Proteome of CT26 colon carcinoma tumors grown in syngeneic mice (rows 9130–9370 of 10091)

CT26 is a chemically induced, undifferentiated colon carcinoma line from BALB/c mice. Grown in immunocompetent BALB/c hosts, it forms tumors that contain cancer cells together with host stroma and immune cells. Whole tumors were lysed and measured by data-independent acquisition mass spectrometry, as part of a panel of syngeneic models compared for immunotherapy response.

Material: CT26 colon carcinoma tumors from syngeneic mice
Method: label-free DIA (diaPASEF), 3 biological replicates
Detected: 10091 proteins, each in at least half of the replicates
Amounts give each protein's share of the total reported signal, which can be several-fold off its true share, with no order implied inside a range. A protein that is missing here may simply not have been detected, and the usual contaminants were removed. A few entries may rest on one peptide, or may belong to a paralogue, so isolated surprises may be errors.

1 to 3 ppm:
Acan, Aggrecan core protein
Adamts1, A disintegrin and metalloproteinase with thrombospondin motifs 1
Adamts2, A disintegrin and metalloproteinase with thrombospondin motifs 2
Adamts4, A disintegrin and metalloproteinase with thrombospondin motifs 4
Adck2, Uncharacterized aarF domain-containing protein kinase 2
Adcy3, Adenylate cyclase type 3
Aff1, AF4/FMR2 family member 1
Aif1l, Allograft inflammatory factor 1-like
Ajuba, LIM domain-containing protein ajuba
Amd2/Amd1, S-adenosylmethionine decarboxylase proenzyme 2
Amn1, Protein AMN1 homolog
Amotl2, Angiomotin-like protein 2
Amy1, Alpha-amylase 1
Anapc13, Anaphase-promoting complex subunit 13
Ankrd11, Ankyrin repeat domain-containing protein 11
Ankrd9, Ankyrin repeat domain-containing protein 9
Arhgap24, Rho GTPase-activating protein 24
Arhgap26, Rho GTPase-activating protein 26
Arhgap42, Rho GTPase-activating protein 42
Arhgef5, Rho guanine nucleotide exchange factor 5
Arid3a, AT-rich interactive domain-containing protein 3A
Arl5b, ADP-ribosylation factor-like protein 5B
Armcx1, Armadillo repeat-containing X-linked protein 1
Asb11, Ankyrin repeat and SOCS box protein 11
Atg14, Beclin 1-associated autophagy-related key regulator
B3galt4, Beta-1,3-galactosyltransferase 4
Bmp1, Bone morphogenetic protein 1
Bnc2, Zinc finger protein basonuclin-2
Brca2, Breast cancer type 2 susceptibility protein homolog
Cables2, CDK5 and ABL1 enzyme substrate 2
Capn6, Calpain-6
Cbx4, E3 SUMO-protein ligase CBX4
Cby1, Protein chibby homolog 1
Ccdc126, Coiled-coil domain-containing protein 126
Ccdc174, Coiled-coil domain-containing protein 174
Ccl12, C-C motif chemokine 12
Cd300c2, CMRF-35-like molecule 4
Cd79a, B-cell antigen receptor complex-associated protein alpha chain
Ceacam2, Cell adhesion molecule CEACAM2
Clca2, Calcium-activated chloride channel regulator 2
Cldn1, Claudin-1
Cldn13, Claudin-13
Clec4e, C-type lectin domain family 4 member E
Cmbl, Carboxymethylenebutenolidase homolog
Cnih1, Protein cornichon homolog 1
Cntnap2, Contactin-associated protein-like 2
Coprs, Coordinator of PRMT5 and differentiation stimulator
Coq10b, Coenzyme Q-binding protein COQ10 homolog B, mitochondrial
Crppa, D-ribitol-5-phosphate cytidylyltransferase
Cryab, Alpha-crystallin B chain
Cxcl16, C-X-C motif chemokine 16
Cxcr2, C-X-C chemokine receptor type 2
Dapk1, Death-associated protein kinase 1
Depdc7, DEP domain-containing protein 7
Dffb, DNA fragmentation factor subunit beta
Dmwd, Dystrophia myotonica WD repeat-containing protein
Dnm3, Dynamin-3
Dtwd2, tRNA-uridine aminocarboxypropyltransferase 2
Dync2h1, Cytoplasmic dynein 2 heavy chain 1
Ebf3, Transcription factor COE3
Esrra, Steroid hormone receptor ERR1
Etv5, ETS translocation variant 5
F11, Coagulation factor XI
Fam135a, Protein FAM135A
Fbxl12, F-box/LRR-repeat protein 12
Fbxo10, F-box only protein 10
Fbxo31, F-box only protein 31
Fbxo46, F-box only protein 46
Fem1c, Protein fem-1 homolog C
Fgd1, FYVE, RhoGEF and PH domain-containing protein 1
Fhip1a, FHF complex subunit HOOK-interacting protein 1A
Fos, Protein c-Fos
Fstl1, Follistatin-related protein 1
Fuom, Fucose mutarotase
G2e3, G2/M phase-specific E3 ubiquitin-protein ligase
Gab1, GRB2-associated-binding protein 1
Gap43, Neuromodulin
Gnaz, Guanine nucleotide-binding protein G(z) subunit alpha
Gtf2ird1, General transcription factor II-I repeat domain-containing protein 1
Gucy1b1, Guanylate cyclase soluble subunit beta-1
Helq, Helicase POLQ-like
Hps4, BLOC-3 complex member HPS4
Ift20, Intraflagellar transport protein 20 homolog
Ift52, Intraflagellar transport protein 52 homolog
Igsf3, Immunoglobulin superfamily member 3
Il15ra, Interleukin-15 receptor subunit alpha
Il1rl2, Interleukin-1 receptor-like 2
Ilrun, Protein ILRUN
Insyn2a, Inhibitory synaptic factor 2A
Ipcef1, Interactor protein for cytohesin exchange factors 1
Itgb1bp1, Integrin beta-1-binding protein 1
Itpripl1, Inositol 1,4,5-trisphosphate receptor-interacting protein-like 1
Kcnh5, Voltage-gated delayed rectifier potassium channel KCNH5
Kctd13, BTB/POZ domain-containing adapter for CUL3-mediated RhoA degradation protein 1
Kctd6, BTB/POZ domain-containing protein KCTD6
Khdrbs3, KH domain-containing, RNA-binding, signal transduction-associated protein 3
Kiaa1328, Protein hinderin
Kif26b, Kinesin-like protein KIF26B
Kifc3, Kinesin-like protein KIFC3
Klf10, Krueppel-like factor 10
Klhl12, Kelch-like protein 12
Klhl15, Kelch-like protein 15
Klhl2, Kelch-like protein 2
Loxl1, Lysyl oxidase homolog 1
Lpl, Lipoprotein lipase
Lrrc42, Leucine-rich repeat-containing protein 42
Lrrc4b, Leucine-rich repeat-containing protein 4B
Ltbr, Tumor necrosis factor receptor superfamily member 3
Lyz1, Lysozyme C-1
Mamdc2, MAM domain-containing protein 2
Map6, Microtubule-associated protein 6
Mapkbp1, Mitogen-activated protein kinase-binding protein 1
Mfsd9, Major facilitator superfamily domain-containing protein 9
Mga, MAX gene-associated protein
Mgmt, Methylated-DNA--protein-cysteine methyltransferase
Mid2, Probable E3 ubiquitin-protein ligase MID2
Mier2, Mesoderm induction early response protein 2
Mier3, Mesoderm induction early response protein 3
Milr1, Allergin-1
Mmp2, 72 kDa type IV collagenase
Mplkip, M-phase-specific PLK1-interacting protein
Mrpl52, Large ribosomal subunit protein mL52
Ms4a1, B-lymphocyte antigen CD20
Mtfmt, Methionyl-tRNA formyltransferase, mitochondrial
Mutyh, Adenine DNA glycosylase
Myzap, Myocardial zonula adherens protein
Nhsl1, NHS-like protein 1
Nlrc4, NLR family CARD domain-containing protein 4
Nlrp1b, NACHT, LRR and PYD domains-containing protein 1b allele 2
Nlrp4e, NACHT, LRR and PYD domains-containing protein 4E
Nmnat3, Nicotinamide/nicotinic acid mononucleotide adenylyltransferase 3
Notch1, Neurogenic locus notch homolog protein 1
Npat, Protein NPAT
Nr1d1, Nuclear receptor subfamily 1 group D member 1
Nrif1, Neurotrophin receptor-interacting factor 1
Nudt17, m7GpppN-mRNA hydrolase NUDT17
Omd, Osteomodulin
Otud3, OTU domain-containing protein 3
Oxld1, Oxidoreductase-like domain-containing protein 1
P4ha3, Prolyl 4-hydroxylase subunit alpha-3
Paip2, Polyadenylate-binding protein-interacting protein 2
Pank1, Pantothenate kinase 1
Pard6b, Partitioning defective 6 homolog beta
Pced1b, PC-esterase domain-containing protein 1B
Pdcd1, Programmed cell death protein 1
Phkg2, Phosphorylase b kinase gamma catalytic chain, liver/testis isoform
Pilra, Paired immunoglobulin-like type 2 receptor alpha
Pkig, cAMP-dependent protein kinase inhibitor gamma
Poc5, Centrosomal protein POC5
Polh, DNA polymerase eta
Ppm1m, Protein phosphatase 1M
Ppp1r3a, Protein phosphatase 1 regulatory subunit 3A
Ppp3cc, Serine/threonine-protein phosphatase 2B catalytic subunit gamma isoform
Prdm5, PR domain zinc finger protein 5
Prokr1, Prokineticin receptor 1
Proser1, Proline and serine-rich protein 1
Prss23, Serine protease 23
Psen2, Presenilin-2
Pstk, L-seryl-tRNA(Sec) kinase
Ptpn18, Tyrosine-protein phosphatase non-receptor type 18
Ptpn4, Tyrosine-protein phosphatase non-receptor type 4
Pwwp2a, PWWP domain-containing protein 2A
Q99KU6, Bombesin receptor-activated protein C6orf89 homolog
Rab11fip2, Rab11 family-interacting protein 2
Rad51d, DNA repair protein RAD51 homolog 4
Radx, RPA-related protein RADX
Ranbp6, Ran-binding protein 6
Rapgef3, Rap guanine nucleotide exchange factor 3
Rbm48, RNA-binding protein 48
Rbp7, Retinoid-binding protein 7
Rest, RE1-silencing transcription factor
Rfesd, Rieske domain-containing protein
Rffl, E3 ubiquitin-protein ligase rififylin
Rilpl2, RILP-like protein 2
Rit1, GTP-binding protein Rit1
Rmnd5b, E3 ubiquitin-protein transferase RMND5B
Rnf19b, E3 ubiquitin-protein ligase RNF19B
Rnf4, E3 ubiquitin-protein ligase RNF4
Rnf41, E3 ubiquitin-protein ligase NRDP1
Rnf8, E3 ubiquitin-protein ligase RNF8
Rxylt1, Ribitol-5-phosphate xylosyltransferase 1
Ryr2, Ryanodine receptor 2
S100g, Protein S100-G
Scnm1, Sodium channel modifier 1
Sema3f, Semaphorin-3F
Sesn1, Sestrin-1
Setd1b, Histone-lysine N-methyltransferase SETD1B
Shf, SH2 domain-containing adapter protein F
Shpk, Sedoheptulokinase
Six5, Homeobox protein SIX5
Skp2, S-phase kinase-associated protein 2
Slc35c2, Solute carrier family 35 member C2
Slc35e2a, Solute carrier family 35 member E2A
Slc40a1, Ferroportin
Slx4, Structure-specific endonuclease subunit SLX4
Smim15, Small integral membrane protein 15
Snx20, Sorting nexin-20
Sp2, Transcription factor Sp2
Ssc5d, Soluble scavenger receptor cysteine-rich domain-containing protein SSC5D
St3gal5, Lactosylceramide alpha-2,3-sialyltransferase
Stard10, START domain-containing protein 10
Stoml1, Stomatin-like protein 1
Styx, Serine/threonine/tyrosine-interacting protein
Sult1a1, Sulfotransferase 1A1
Sycp2l, Synaptonemal complex protein 2-like
Szrd1, SUZ RNA-binding domain-containing
Tatdn3, Putative deoxyribonuclease TATDN3
Tbkbp1, TANK-binding kinase 1-binding protein 1
Tef, Thyrotroph embryonic factor
Tek, Angiopoietin-1 receptor
Thbd, Thrombomodulin
Thsd4, Thrombospondin type-1 domain-containing protein 4
Ticrr, Treslin
Tmem127, Transmembrane protein 127
Tmem40, Transmembrane protein 40
Tnfaip1, BTB/POZ domain-containing adapter for CUL3-mediated RhoA degradation protein 2
Trem2, Triggering receptor expressed on myeloid cells 2
Trim37, E3 ubiquitin-protein ligase TRIM37
Trim54, Tripartite motif-containing protein 54
Uchl1, Ubiquitin carboxyl-terminal hydrolase isozyme L1
Ulk1, Serine/threonine-protein kinase ULK1
Usp13, Ubiquitin carboxyl-terminal hydrolase 13
Usp42, Ubiquitin carboxyl-terminal hydrolase 42
Wsb1, WD repeat and SOCS box-containing protein 1
Xirp2, Xin actin-binding repeat-containing protein 2
Xrcc3, DNA repair protein XRCC3
Zfand2a, AN1-type zinc finger protein 2A
Zfand3, AN1-type zinc finger protein 3
Zfp120, Zinc finger protein 120
Zgrf1, 5'-3' DNA helicase ZGRF1
Zmat1, Zinc finger matrin-type protein 1
Znf146, Zinc finger protein OZF
Znf235, Zinc finger protein 235
Znf394, Zinc finger protein 394
Znf569, Zinc finger protein 569
Znf629, Zinc finger protein 629
Znf667, Zinc finger protein 667
Znf728, Zinc finger protein 728
Znf827, Zinc finger protein 827
Znrf1, E3 ubiquitin-protein ligase ZNRF1
Zswim9, Uncharacterized protein ZSWIM9